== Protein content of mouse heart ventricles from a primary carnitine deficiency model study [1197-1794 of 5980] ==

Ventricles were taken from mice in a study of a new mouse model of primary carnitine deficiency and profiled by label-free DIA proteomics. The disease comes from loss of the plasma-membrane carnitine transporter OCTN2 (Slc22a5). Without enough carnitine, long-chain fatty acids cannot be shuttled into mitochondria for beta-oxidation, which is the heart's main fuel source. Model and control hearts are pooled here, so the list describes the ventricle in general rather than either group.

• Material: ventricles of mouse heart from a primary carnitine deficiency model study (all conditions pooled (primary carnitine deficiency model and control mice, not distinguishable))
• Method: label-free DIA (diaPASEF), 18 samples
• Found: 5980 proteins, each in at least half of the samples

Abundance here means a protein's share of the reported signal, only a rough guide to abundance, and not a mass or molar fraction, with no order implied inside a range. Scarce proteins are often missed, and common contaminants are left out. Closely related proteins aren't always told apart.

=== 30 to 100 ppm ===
• 0610012G03Rik RIKEN cDNA 0610012G03 gene
• 2310061I04Rik RIKEN cDNA 2310061I04 gene
• A1bg Alpha-1B-glycoprotein
• Abcb1a ATP-dependent translocase ABCB1
• Abcc9 ATP-binding cassette sub-family C member 9
• Abcd3 ATP-binding cassette sub-family D member 3
• Abce1 ATP-binding cassette sub-family E member 1
• Abcf1 ATP-binding cassette sub-family F member 1
• Abcf2 ATP-binding cassette sub-family F member 2
• Abhd14b Putative protein-lysine deacylase ABHD14B
• Abhd16a Phosphatidylserine lipase ABHD16A
• Acacb Acetyl-CoA carboxylase 2
• Acad11 Acyl-CoA dehydrogenase family member 11
• Acsf3 Malonate--CoA ligase ACSF3, mitochondrial
• Acy3 N-acyl-aromatic-L-amino acid amidohydrolase (carboxylate-forming)
• Add1 Alpha-adducin
• Adh1 Alcohol dehydrogenase 1
• Adprhl1 Inactive ADP-ribosyltransferase ARH2
• Ahcyl1 S-adenosylhomocysteine hydrolase-like protein 1
• Aimp1 Aminoacyl tRNA synthase complex-interacting multifunctional protein 1
• Akap12 A-kinase anchor protein 12
• Akr1e2 1,5-anhydro-D-fructose reductase
• Aldh1b1 Aldehyde dehydrogenase X, mitochondrial
• Aldh3a2 Aldehyde dehydrogenase family 3 member A2
• Aldh7a1 Alpha-aminoadipic semialdehyde dehydrogenase
• Aldh9a1 4-trimethylaminobutyraldehyde dehydrogenase
• Alpl Alkaline phosphatase, tissue-nonspecific isozyme
• Alyref THO complex subunit 4
• Amacr Alpha-methylacyl-CoA racemase
• Ambp Protein AMBP
• Ampd3 AMP deaminase 3
• Anpep Aminopeptidase N
• Aoc3 Amine oxidase [copper-containing] 3
• Ap1b1 AP-1 complex subunit beta-1
• Ap2a1 AP-2 complex subunit alpha-1
• Ap2a2 AP-2 complex subunit alpha-2
• Ap2b1 AP-2 complex subunit beta
• Apeh Acylamino-acid-releasing enzyme
• Apex1 DNA repair nuclease/redox regulator APEX1
• Apoc3 Apolipoprotein C-III
• Appl1 DCC-interacting protein 13-alpha
• Aprt Adenine phosphoribosyltransferase
• Arf4 ADP-ribosylation factor 4
• Arfgap2 ADP-ribosylation factor GTPase-activating protein 2
• Arl1 ADP-ribosylation factor-like protein 1
• Arl3 ADP-ribosylation factor-like protein 3
• Arpc1b Actin-related protein 2/3 complex subunit 1B
• Arpc5 Actin-related protein 2/3 complex subunit 5
• Arpc5l Actin-related protein 2/3 complex subunit 5-like protein
• Asah1 Acid ceramidase
• Asph Aspartyl/asparaginyl beta-hydroxylase
• Aspn Asporin
• Atox1 Copper transport protein ATOX1
• Atp1b3 Sodium/potassium-transporting ATPase subunit beta-3
• Atp5mc1 ATP synthase F(0) complex subunit C1, mitochondrial
• Atp6v0a1 V-type proton ATPase 116 kDa subunit a 1
• Atp6v1a V-type proton ATPase catalytic subunit A
• Atp6v1b2 V-type proton ATPase subunit B, brain isoform
• Atpaf1 ATP synthase mitochondrial F1 complex assembly factor 1
• Bag2 BAG family molecular chaperone regulator 2
• Bag6 Large proline-rich protein BAG6
• Banf1 Barrier-to-autointegration factor
• Bckdk Branched-chain alpha-ketoacid dehydrogenase kinase
• Bcs1l Mitochondrial chaperone BCS1
• Blmh Bleomycin hydrolase
• Blvra Biliverdin reductase A
• Bola1 BolA-like protein 1
• Bpgm Bisphosphoglycerate mutase
• Ca14 Carbonic anhydrase 14
• Ca4 Carbonic anhydrase 4
• Cab39 Calcium-binding protein 39
• Cacna2d1 Voltage-dependent calcium channel subunit alpha-2/delta-1
• Cacybp Calcyclin-binding protein
• Cand1 Cullin-associated NEDD8-dissociated protein 1
• Capn2 Calpain-2 catalytic subunit
• Caprin1 Caprin-1
• Capza1 F-actin-capping protein subunit alpha-1
• Cars2 Probable cysteine--tRNA ligase, mitochondrial
• Casp7 Caspase-7
• Cavin3 Caveolae-associated protein 3
• Cbr2 Carbonyl reductase [NADPH] 2
• Ccdc141 Coiled-coil domain-containing protein 141
• Ccdc51 Mitochondrial potassium channel
• Ccdc90b Coiled-coil domain-containing protein 90B, mitochondrial
• Cd200 OX-2 membrane glycoprotein
• Cd300lg CMRF35-like molecule 9
• Cd34 Hematopoietic progenitor cell antigen CD34
• Cd47 Leukocyte surface antigen CD47
• Cd81 CD81 antigen
• Cd93 Complement component C1q receptor
• Cdh5 Cadherin-5
• Cds2 Phosphatidate cytidylyltransferase 2
• Cebpzos Protein CEBPZOS
• Celf1 CUGBP Elav-like family member 1
• Cep290 Centrosomal protein of 290 kDa
• Cfh Complement factor H
• Chchd10 Coiled-coil-helix-coiled-coil-helix domain-containing 10
• Chchd6 MICOS complex subunit Mic25
• Chmp1b2 Charged multivesicular body protein 1B2
• Chmp4b Charged multivesicular body protein 4b
• Cisd2 CDGSH iron-sulfur domain-containing protein 2
• Ckap5 Cytoskeleton-associated protein 5
• Clic1 Chloride intracellular channel protein 1
• Clip1 CAP-Gly domain-containing linker protein 1
• Clpx ATP-dependent clpX-like chaperone, mitochondrial
• Clta Clathrin light chain A
• Clu Clusterin
• Cmpk2 UMP-CMP kinase 2, mitochondrial
• Cmya5 Cardiomyopathy-associated protein 5
• Cnbp CCHC-type zinc finger nucleic acid binding protein
• Cnn1 Calponin-1
• Coa3 Cytochrome c oxidase assembly factor 3 homolog, mitochondrial
• Coa6 Cytochrome c oxidase assembly factor 6 homolog
• Commd7 COMM domain-containing protein 7
• Copa Coatomer subunit alpha
• Copb1 Coatomer subunit beta
• Copb2 Coatomer subunit beta'
• Cope Coatomer subunit epsilon
• Cops2 COP9 signalosome complex subunit 2
• Cops3 COP9 signalosome complex subunit 3
• Cops5 COP9 signalosome complex subunit 5
• Cops6 COP9 signalosome complex subunit 6
• Coro1b Coronin-1B
• Coro6 Coronin-6
• Cox6a1 Cytochrome c oxidase subunit 6A1, mitochondrial
• Cpne3 Copine-3
• Cpped1 Serine/threonine-protein phosphatase CPPED1
• Cpq Carboxypeptidase Q
• Cpt1a Carnitine O-palmitoyltransferase 1, liver isoform
• Cr1l Complement component receptor 1-like protein
• Crip1 Cysteine-rich protein 1
• Crkl Crk-like protein
• Cryz Quinone oxidoreductase
• Csde1 Cold shock domain-containing protein E1
• Cse1l Exportin-2
• Csl Citrate synthase
• Csnk2a1 Casein kinase II subunit alpha
• Csrp1 Cysteine and glycine-rich protein 1
• Ctnnd1 Catenin delta-1
• Cttn Src substrate cortactin
• Cul5 Cullin-5
• Cyb5r1 NADH-cytochrome b5 reductase 1
• Cyp2u1 Cytochrome P450 2U1
• Dad1 Dolichyl-diphosphooligosaccharide--protein glycosyltransferase subunit DAD1
• Dag1 Dystroglycan 1
• Dcakd Dephospho-CoA kinase domain-containing protein
• Dctn1 Dynactin subunit 1
• Dctn3 Dynactin subunit 3
• Ddah2 Putative hydrolase DDAH2
• Ddx6 Probable ATP-dependent RNA helicase DDX6
• Denr Density-regulated protein
• Dhdh Trans-1,2-dihydrobenzene-1,2-diol dehydrogenase
• Dhodh Dihydroorotate dehydrogenase (quinone), mitochondrial
• Dhrs11 Dehydrogenase/reductase SDR family member 11
• Dhrs7 Dehydrogenase/reductase SDR family member 7
• Dhx9 ATP-dependent RNA helicase A
• Dlg1 Disks large homolog 1
• Dmac2l ATP synthase subunit s, mitochondrial
• Dnaja4 DnaJ homolog subfamily A member 4
• Dnajb2 DnaJ homolog subfamily B member 2
• Dnajb4 DnaJ homolog subfamily B member 4
• Dnajc19 Mitochondrial import inner membrane translocase subunit TIM14
• Dnm2 Dynamin-2
• Dpep1 Dipeptidase 1
• Dpp3 Dipeptidyl peptidase 3
• Dsc2 Desmocollin-2
• Dtna Dystrobrevin alpha
• Dusp3 Dual specificity protein phosphatase 3
• Dut Deoxyuridine 5'-triphosphate nucleotidohydrolase
• Dync1li1 Cytoplasmic dynein 1 light intermediate chain 1
• Dync1li2 Cytoplasmic dynein 1 light intermediate chain 2
• Dynll1 Dynein light chain 1, cytoplasmic
• Dysf Dysferlin
• E0CYV9 Uncharacterized protein C4orf54 homolog
• Echdc1 Ethylmalonyl-CoA decarboxylase
• Ecpas Proteasome adapter and scaffold protein ECM29
• Ecsit Evolutionarily conserved signaling intermediate in Toll pathway, mitochondrial
• Edc4 Enhancer of mRNA-decapping protein 4
• Efhd2 EF-hand domain-containing protein D2
• Eif1 Eukaryotic translation initiation factor 1
• Eif2s3x Eukaryotic translation initiation factor 2 subunit 3, X-linked
• Eif3a Eukaryotic translation initiation factor 3 subunit A
• Eif3c Eukaryotic translation initiation factor 3 subunit C
• Eif3e Eukaryotic translation initiation factor 3 subunit E
• Eif3f Eukaryotic translation initiation factor 3 subunit F
• Eif3h Eukaryotic translation initiation factor 3 subunit H
• Eif3i Eukaryotic translation initiation factor 3 subunit I
• Eif4b Eukaryotic translation initiation factor 4B
• Eif4h Eukaryotic translation initiation factor 4H
• Eif6 Eukaryotic translation initiation factor 6
• Elavl1 ELAV-like protein 1
• Emc1 ER membrane protein complex subunit 1
• Emd Emerin
• Emilin1 EMILIN-1
• Eml1 Echinoderm microtubule-associated protein-like 1
• Epb41 Protein 4.1
• Ephx1 Epoxide hydrolase 1
• Erh Enhancer of rudimentary homolog
• Etf1 Eukaryotic peptide chain release factor subunit 1
• Ewsr1 RNA-binding protein EWS
• F2 Prothrombin
• Fah Fumarylacetoacetase
• Farsb Phenylalanine--tRNA ligase beta subunit
• Fbl rRNA 2'-O-methyltransferase fibrillarin
• Fblim1 Filamin-binding LIM protein 1
• Fdx2 Ferredoxin-2, mitochondrial
• Fitm2 Acyl-coenzyme A diphosphatase FITM2
• Flnb Filamin-B
• Flot2 Flotillin-2
• Fmo1 Flavin-containing monooxygenase 1
• Fmod Fibromodulin
• Fn3k Fructosamine-3-kinase
• Fscn1 Fascin
• Fsd2 Fibronectin type III and SPRY domain-containing protein 2
• Fubp1 Far upstream element-binding protein 1
• Fxr1 RNA-binding protein FXR1
• G3bp1 Ras GTPase-activating protein-binding protein 1
• Galk1 Galactokinase
• Ganab Neutral alpha-glucosidase AB
• Gars1 Glycine--tRNA ligase
• Gda Guanine deaminase
• Gfer FAD-linked sulfhydryl oxidase ALR
• Gfm2 Ribosome-releasing factor 2, mitochondrial
• Gga2 ADP-ribosylation factor-binding protein GGA2
• Gga3 ADP-ribosylation factor-binding protein GGA3
• Glrx Glutaredoxin-1
• Glrx2 Glutaredoxin-2, mitochondrial
• Gls Glutaminase kidney isoform, mitochondrial
• Gmps GMP synthase [glutamine-hydrolyzing]
• Golga4 Golgin subfamily A member 4
• Gpc1 Glypican-1
• Gpd2 Glycerol-3-phosphate dehydrogenase, mitochondrial
• Gps1 COP9 signalosome complex subunit 1
• Gpx3 Glutathione peroxidase 3
• Grb2 Growth factor receptor-bound protein 2
• Gsr Glutathione reductase, mitochondrial
• Gsta3 Glutathione S-transferase A3
• Gstm7 Glutathione S-transferase Mu 7
• Guk1 Guanylate kinase
• Gvin1 Interferon-induced very large GTPase 1
• Hars1 Histidine--tRNA ligase, cytoplasmic
• Hars2 Histidine--tRNA ligase, mitochondrial
• Hdac2 Histone deacetylase 2
• Hnmt Histamine N-methyltransferase
• Hnrnpa0 Heterogeneous nuclear ribonucleoprotein A0
• Hnrnpr Heterogeneous nuclear ribonucleoprotein R
• Homer1 Homer protein homolog 1
• Hp1bp3 Heterochromatin protein 1-binding protein 3
• Hras GTPase HRas
• Hrg Histidine-rich glycoprotein
• Hscb Iron-sulfur cluster co-chaperone protein HscB
• Hsd17b11 Estradiol 17-beta-dehydrogenase 11
• Hsd17b12 Very-long-chain 3-oxoacyl-CoA reductase
• Hspb3 Heat shock protein beta-3
• Hsph1 Heat shock protein 105 kDa
• Htatip2 Protein HTATIP2
• Iba57 Iron-sulfur cluster assembly factor IBA57, mitochondrial
• Icam2 Intercellular adhesion molecule 2
• Ide Insulin-degrading enzyme
• Ighg3 Immunoglobulin heavy constant gamma 3
• Ighv1-42 Immunoglobulin heavy variable V1-42
• Igkv10-96 Immunoglobulin kappa variable 10-96
• Igkv12-44 Immunoglobulin kappa variable 12-44
• Igkv14-111 Immunoglobulin kappa variable 14-111
• Igkv8-27 Immunoglobulin kappa chain variable 8-27
• Ilf2 Interleukin enhancer-binding factor 2
• Impa2 Inositol monophosphatase 2
• Ipo5 Importin-5
• Ipo7 Importin-7
• Isca1 Iron-sulfur cluster assembly 1 homolog, mitochondrial
• Iscu Iron-sulfur cluster assembly enzyme ISCU
• Isg15 Ubiquitin-like protein ISG15
• Itih2 Inter-alpha-trypsin inhibitor heavy chain H2
• Itih4 Inter alpha-trypsin inhibitor, heavy chain 4
• Itpr3 Inositol 1,4,5-trisphosphate-gated calcium channel ITPR3
• Ivns1abp Influenza virus NS1A-binding protein homolog
• Kars1 Lysine--tRNA ligase
• Kcnj11 ATP-sensitive inward rectifier potassium channel 11
• Khsrp Far upstream element-binding protein 2
• Klhl41 Kelch-like protein 41
• Kng2 Kininogen 2
• Kpna3 Importin subunit alpha-4
• Kras GTPase KRas
• Ktn1 Kinectin
• Lactb2 Endoribonuclease LACTB2
• Lama5 Laminin subunit alpha-5
• Lamp2 Lysosome-associated membrane glycoprotein 2
• Lancl1 Glutathione S-transferase LANCL1
• Larp1 La-related protein 1
• Lars2 Probable leucine--tRNA ligase, mitochondrial
• Lasp1 LIM and SH3 domain protein 1
• Lin7c Protein lin-7 homolog C
• Lman1 Protein ERGIC-53
• Lmcd1 LIM and cysteine-rich domains protein 1
• Lnpk Endoplasmic reticulum junction formation protein lunapark
• Lrpap1 Alpha-2-macroglobulin receptor-associated protein
• Lrrc14 Leucine-rich repeat-containing protein 14
• Lrrc47 Leucine-rich repeat-containing protein 47
• Lrrc59 Leucine-rich repeat-containing protein 59
• Lsm8 U6 snRNA-associated Sm-like protein LSm8
• Luc7l2 Putative RNA-binding protein Luc7-like 2
• Lyn Tyrosine-protein kinase Lyn
• Lypla2 Acyl-protein thioesterase 2
• Lyrm4 LYR motif-containing protein 4
• Lyrm7 Complex III assembly factor LYRM7
• Macroh2a2 Core histone macro-H2A.2
• Magoh/Magohb Protein mago nashi homolog
• Map3k20 Mitogen-activated protein kinase kinase kinase 20
• Map4 Microtubule-associated protein
• Mapk14 Mitogen-activated protein kinase 14
• Mapre1 Microtubule-associated protein RP/EB family member 1
• Mapre2 Microtubule-associated protein RP/EB family member 2
• Mars2 Methionine--tRNA ligase, mitochondrial
• Mat2a S-adenosylmethionine synthase isoform type-2
• Mat2b Methionine adenosyltransferase 2 subunit beta
• Matr3 Matrin-3
• Mbnl1 Muscleblind-like protein 1
• Mcat Malonyl-CoA-acyl carrier protein transacylase, mitochondrial
• Mcee Methylmalonyl-CoA epimerase, mitochondrial
• Mcts1 Malignant T-cell-amplified sequence 1
• Mcur1 Mitochondrial calcium uniporter regulator 1
• Mecp2 Methyl-CpG-binding protein 2
• Memo1 Protein MEMO1
• Mesd LRP chaperone MESD
• Mfge8 Lactadherin
• Mgat4a Alpha-1,3-mannosyl-glycoprotein 4-beta-N-acetylglucosaminyltransferase A
• Mgll Monoglyceride lipase
• Mipep Mitochondrial intermediate peptidase
• Mlec Malectin
• Mob4 MOB-like protein phocein
• Mpst 3-mercaptopyruvate sulfurtransferase
• Mri1 Methylthioribose-1-phosphate isomerase
• Mrpl1 Large ribosomal subunit protein uL1m
• Mrpl11 Large ribosomal subunit protein uL11m
• Mrpl13 Large ribosomal subunit protein uL13m
• Mrpl15 Large ribosomal subunit protein uL15m
• Mrpl17 Large ribosomal subunit protein bL17m
• Mrpl21 Large ribosomal subunit protein bL21m
• Mrpl24 Large ribosomal subunit protein uL24m
• Mrpl28 Large ribosomal subunit protein bL28m
• Mrpl37 Large ribosomal subunit protein mL37
• Mrpl38 Large ribosomal subunit protein mL38
• Mrpl39 Large ribosomal subunit protein mL39
• Mrpl43 Large ribosomal subunit protein mL43
• Mrpl44 Large ribosomal subunit protein mL44
• Mrpl45 Large ribosomal subunit protein mL45
• Mrpl46 Large ribosomal subunit protein mL46
• Mrpl47 Large ribosomal subunit protein uL29m
• Mrpl53 Large ribosomal subunit protein mL53
• Mrpl9 Large ribosomal subunit protein bL9m
• Mrps10 Small ribosomal subunit protein uS10m
• Mrps11 Small ribosomal subunit protein uS11m
• Mrps15 Small ribosomal subunit protein uS15m
• Mrps16 Small ribosomal subunit protein bS16m
• Mrps18a Large ribosomal subunit protein mL66
• Mrps22 Small ribosomal subunit protein mS22
• Mrps25 Small ribosomal subunit protein mS25
• Mrps27 Small ribosomal subunit protein mS27
• Mrps28 Small ribosomal subunit protein bS1m
• Mrps30 Large ribosomal subunit protein mL65
• Mrps34 Small ribosomal subunit protein mS34
• Mrps35 Small ribosomal subunit protein mS35
• Mrps5 Small ribosomal subunit protein uS5m
• Msi2 RNA-binding protein Musashi homolog 2
• Msrb3 Methionine-R-sulfoxide reductase B3, mitochondrial
• Mtap S-methyl-5'-thioadenosine phosphorylase
• Mtdh Protein LYRIC
• Mthfd1 C-1-tetrahydrofolate synthase, cytoplasmic
• Mtif2 Translation initiation factor IF-2, mitochondrial
• Mvp Major vault protein
• Mydgf Myeloid-derived growth factor
• Myh1 Myosin-1
• Myh13 Myosin, heavy polypeptide 13, skeletal muscle
• Myh14 Myosin-14
• Myh3 Myosin-3
• Mylk Myosin light chain kinase, smooth muscle
• Myo18a Unconventional myosin-XVIIIa
• Myo18b Myosin XVIIIb
• Naa10 N-alpha-acetyltransferase 10
• Naa50 N-alpha-acetyltransferase 50
• Napa Alpha-soluble NSF attachment protein
• Nars1 Asparagine--tRNA ligase, cytoplasmic
• Ndufa4l2 NADH dehydrogenase [ubiquinone] 1 alpha subcomplex subunit 4-like 2
• Ndufaf1 Complex I intermediate-associated protein 30, mitochondrial
• Ndufaf7 Protein arginine methyltransferase NDUFAF7, mitochondrial
• Ndufv3 NADH dehydrogenase [ubiquinone] flavoprotein 3, mitochondrial
• Nedd4 E3 ubiquitin-protein ligase NEDD4
• Nherf2 Na(+)/H(+) exchange regulatory cofactor NHE-RF2
• Nid2 Nidogen-2
• Nlrx1 NLR family member X1
• Nmnat3 Nicotinamide/nicotinic acid mononucleotide adenylyltransferase 3
• Nol3 Nucleolar protein 3
• Npepl1 Probable aminopeptidase NPEPL1
• Nploc4 Nuclear protein localization protein 4 homolog
• Nrap Nebulin-related-anchoring protein
• Nsf Vesicle-fusing ATPase
• Nubpl Iron-sulfur cluster transfer protein NUBPL
• Nudt3 Diphosphoinositol polyphosphate phosphohydrolase 1
• Oplah 5-oxoprolinase
• Otub1 Ubiquitin thioesterase OTUB1
• Oxnad1 Oxidoreductase NAD-binding domain-containing protein 1
• Oxsm 3-oxoacyl-[acyl-carrier-protein] synthase, mitochondrial
• Pam Peptidyl-glycine alpha-amidating monooxygenase
• Pank4 4'-phosphopantetheine phosphatase
• Papln Papilin
• Parl Presenilin-associated rhomboid-like protein, mitochondrial
• Parva Alpha-parvin
• Pcbd2 Pterin-4-alpha-carbinolamine dehydratase 2
• Pcp4l1 Purkinje cell protein 4-like protein 1
• Pcyt2 Ethanolamine-phosphate cytidylyltransferase
• Pdcd5 Programmed cell death protein 5
• Pdcd6ip Programmed cell death 6-interacting protein
• Pdia6 Protein disulfide-isomerase A6
• Pdp1 [Pyruvate dehydrogenase [acetyl-transferring]]-phosphatase 1, mitochondrial
• Pdpr Pyruvate dehydrogenase phosphatase regulatory subunit, mitochondrial
• Pea15 Astrocytic phosphoprotein PEA-15
• Pepd Xaa-Pro dipeptidase
• Pfkfb2 6-phosphofructo-2-kinase/fructose-2,6-bisphosphatase 2
• Pfkl ATP-dependent 6-phosphofructokinase, liver type
• Pfkp ATP-dependent 6-phosphofructokinase, platelet type
• Pfn2 Profilin-2
• Pgd 6-phosphogluconate dehydrogenase, decarboxylating
• Phyhip Phytanoyl-CoA hydroxylase-interacting protein
• Picalm Phosphatidylinositol-binding clathrin assembly protein
• Plaa Phospholipase A-2-activating protein
• Plin2 Perilipin-2
• Plin5 Perilipin-5
• Pnp Purine nucleoside phosphorylase
• Poldip2 Polymerase delta-interacting protein 2
• Polr1c DNA-directed RNA polymerases I and III subunit RPAC1
• Polr2m DNA-directed RNA polymerase II subunit GRINL1A
• Pomt2 Protein O-mannosyl-transferase 2
• Popdc2 Popeye domain-containing protein 2
• Por NADPH--cytochrome P450 reductase
• Postn Periostin
• Ppid Peptidyl-prolyl cis-trans isomerase D
• Ppil1 Peptidyl-prolyl cis-trans isomerase-like 1
• Ppm1b Protein phosphatase 1B
• Ppp1ca Serine/threonine-protein phosphatase PP1-alpha catalytic subunit
• Ppp1r14c Protein phosphatase 1 regulatory subunit 14C
• Ppp1r3a Protein phosphatase 1 regulatory subunit 3A
• Ppp1r7 Protein phosphatase 1 regulatory subunit 7
• Ppp2r3a Protein phosphatase 2, regulatory subunit B'', alpha
• Ppp2r5a Serine/threonine-protein phosphatase 2A 56 kDa regulatory subunit alpha isoform
• Ppp6c Serine/threonine-protein phosphatase 6 catalytic subunit
• Ppt1 Palmitoyl-protein thioesterase 1
• Prep Prolyl endopeptidase
• Prkaa2 5'-AMP-activated protein kinase catalytic subunit alpha-2
• Prkab2 5'-AMP-activated protein kinase subunit beta-2
• Prkar2a cAMP-dependent protein kinase type II-alpha regulatory subunit
• Prob1 Proline-rich basic protein 1
• Psma2 Proteasome subunit alpha type-2
• Psma3 Proteasome subunit alpha type-3
• Psma5 Proteasome subunit alpha type-5
• Psmb3 Proteasome subunit beta type-3
• Psmb7 Proteasome subunit beta type-7
• Psmc6 26S proteasome regulatory subunit 10B
• Psmd12 26S proteasome non-ATPase regulatory subunit 12
• Psmd4 26S proteasome non-ATPase regulatory subunit 4
• Psmd9 26S proteasome non-ATPase regulatory subunit 9
• Psme2 Proteasome activator complex subunit 2
• Ptk2 Focal adhesion kinase 1
• Pts 6-pyruvoyl tetrahydrobiopterin synthase
• Purb Transcriptional regulator protein Pur-beta
• Pxmp2 Peroxisomal membrane protein 2
• Qars1 Glutamine--tRNA ligase
• Rab10 Ras-related protein Rab-10
• Rab12 Ras-related protein Rab-12
• Rab3a Ras-related protein Rab-3A
• Rabggta Geranylgeranyl transferase type-2 subunit alpha
• Rad23a UV excision repair protein RAD23 homolog A
• Ranbp1 Ran-specific GTPase-activating protein
• Rap1a Ras-related protein Rap-1A
• Rbbp9 Serine hydrolase RBBP9
• Rbm8a RNA-binding protein 8A
• Rcsd1 CapZ-interacting protein
• Rdh14 Retinol dehydrogenase 14
• Rheb GTP-binding protein Rheb
• Rhot2 Mitochondrial Rho GTPase 2
• Rmnd1 Required for meiotic nuclear division protein 1 homolog
• Romo1 Reactive oxygen species modulator 1
• Rpl10a Large ribosomal subunit protein uL1
• Rpl24 Large ribosomal subunit protein eL24
• Rpl3 Large ribosomal subunit protein uL3
• Rpl34 Large ribosomal subunit protein eL34
• Rpl36a Large ribosomal subunit protein eL42
• Rpl3l Large ribosomal subunit protein uL3-like
• Rpn2 Dolichyl-diphosphooligosaccharide--protein glycosyltransferase subunit 2
• Rps27l Small ribosomal subunit protein eS27-like
• Rps8 Small ribosomal subunit protein eS8
• Rrad GTP-binding protein RAD
• Rras2 Ras-related protein R-Ras2
• Rrbp1 Ribosome-binding protein 1
• Rtn4 Reticulon-4
• Ruvbl2 RuvB-like 2
• S100a10 Protein S100-A10
• S100a13 Protein S100-A13
• Sarnp SAP domain-containing ribonucleoprotein
• Sars1 Serine--tRNA ligase, cytoplasmic
• Sars2 Serine--tRNA ligase, mitochondrial
• Scarb2 Lysosome membrane protein 2
• Sco2 Protein SCO2 homolog, mitochondrial
• Sec11a Signal peptidase complex catalytic subunit SEC11A
• Sec13 Protein SEC13 homolog
• Sec22b Vesicle-trafficking protein SEC22b
• Sec31a Protein transport protein Sec31A
• Sec61a1 Protein transport protein Sec61 subunit alpha isoform 1
• Septin11 Septin-11
• Septin2 Septin-2
• Septin7 Septin-7
• Serpina6 Corticosteroid-binding globulin
• Serpinb6b NK13
• Set Protein SET
• Sgta Small glutamine-rich tetratricopeptide repeat-containing protein alpha
• Sh3glb1 Endophilin-B1
• Slc30a9 Proton-coupled zinc antiporter SLC30A9, mitochondrial
• Slc44a2 Choline transporter-like protein 2
• Slc4a3 Anion exchange protein 3
• Smim12 Small integral membrane protein 12
• Snap23 Synaptosomal-associated protein 23
• Snd1 Staphylococcal nuclease domain-containing protein 1
• Snrpa U1 small nuclear ribonucleoprotein A
• Snrpb/Snrpn Small nuclear ribonucleoprotein-associated protein B
• Snrpd3 Small nuclear ribonucleoprotein Sm D3
• Snu13 NHP2-like protein 1
• Snx2 Sorting nexin-2
• Snx3 Sorting nexin-3
• Sord Sorbitol dehydrogenase
• Spcs2 Signal peptidase complex subunit 2
• Sptb Spectrin beta chain, erythrocytic
• Srsf4 Serine/arginine-rich splicing factor 4
• Srsf7 Serine/arginine-rich splicing factor 7
• Ssbp1 Single-stranded DNA-binding protein, mitochondrial
• Ssr1 Translocon-associated protein subunit alpha
• Stard7 StAR-related lipid transfer protein 7, mitochondrial
• Steap3 Metalloreductase STEAP3
• Stk39 STE20/SPS1-related proline-alanine-rich protein kinase
• Stx7 Syntaxin-7
• Sumo1 Small ubiquitin-related modifier 1
• Sun2 SUN domain-containing protein 2
• Supv3l1 ATP-dependent RNA helicase SUPV3L1, mitochondrial
• Syngr1 Synaptogyrin-1
• Synj2bp Synaptojanin-2-binding protein
• Sypl Synaptophysin-like protein
• Tacc2 Transforming acidic coiled-coil-containing protein 2
• Tars2 Threonine--tRNA ligase, mitochondrial
• Tbca Tubulin-specific chaperone A
• Tbcb Tubulin-folding cofactor B
• Tbrg4 FAST kinase domain-containing protein 4
• Tecrl Trans-2,3-enoyl-CoA reductase-like
• Tfg TFG protein
• Tha1 L-threonine aldolase
• Timm17b Mitochondrial import inner membrane translocase subunit Tim17-B
• Timm22 Mitochondrial import inner membrane translocase subunit Tim22
• Timm23 Mitochondrial import inner membrane translocase subunit Tim23
• Timm29 Mitochondrial import inner membrane translocase subunit Tim29
• Timm50 Mitochondrial import inner membrane translocase subunit TIM50
• Timm8b Mitochondrial import inner membrane translocase subunit Tim8 B
• Tjp1 Tight junction protein 1
• Tmed2 Transmembrane emp24 domain-containing protein 2
• Tmed4 Transmembrane emp24 domain-containing protein 4
• Tmed9 Transmembrane emp24 domain-containing protein 9
• Tmem126b Complex I assembly factor TMEM126B, mitochondrial
• Tmem177 Transmembrane protein 177
• Tmem201 Transmembrane protein 201
• Tmem205 Transmembrane protein 205
• Tmem223 Transmembrane protein 223
• Tmem35a Novel acetylcholine receptor chaperone
• Tmem70 Transmembrane protein 70, mitochondrial
• Tmod3 Tropomodulin-3
• Tmpo Lamina-associated polypeptide 2, isoforms beta/delta/epsilon/gamma
• Tmx2 Thioredoxin-related transmembrane protein 2
• Tmx4 Thioredoxin-related transmembrane protein 4
• Tollip Toll-interacting protein
• Tom1 Target of Myb1 membrane trafficking protein
• Tpd52l2 Tumor protein D54
• Tpp2 Tripeptidyl-peptidase 2
• Tpt1 Translationally-controlled tumor protein
• Triap1 TP53-regulated inhibitor of apoptosis 1
• Tsc2 Tuberin
• Ttc38 Tetratricopeptide repeat protein 38
• Twf2 Twinfilin-2
• Uap1l1 UDP-N-acetylhexosamine pyrophosphorylase-like protein 1
• Ube2k Ubiquitin-conjugating enzyme E2 K
• Ube3a Ubiquitin-protein ligase E3A
• Ubl5 Ubiquitin-like protein 5
• Ubxn1 UBX domain-containing protein 1
• Uqcc1 Ubiquinol-cytochrome c reductase complex assembly factor 1
• Uso1 General vesicular transport factor p115
• Usp14 Ubiquitin carboxyl-terminal hydrolase 14
• Usp9x Ubiquitin carboxyl-terminal hydrolase 9X
• Vars1 Valine--tRNA ligase
• Vps25 Vacuolar protein-sorting-associated protein 25
• Vps28 Vacuolar protein sorting-associated protein 28 homolog
• Xpo1 Exportin-1
• Yars1 Tyrosine--tRNA ligase, cytoplasmic
• Ybx1 Y-box-binding protein 1
• Zmpste24 CAAX prenyl protease 1 homolog